VPS33A, Uncharacterized protein in Gallus gallus

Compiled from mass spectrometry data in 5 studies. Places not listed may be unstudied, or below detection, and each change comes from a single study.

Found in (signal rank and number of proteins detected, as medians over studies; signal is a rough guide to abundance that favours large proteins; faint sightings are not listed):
midbrain; #2600 of 5800 (1 study)
DT40 cells; #2500 of 5100 (2 studies, 2000 to 3100)
brain; #3100 of 6300 (1 study)

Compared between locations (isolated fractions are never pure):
migrasomes (trypsin) vs cell body — Gallus gallus embryo cells — 1.5-fold lower (n=2)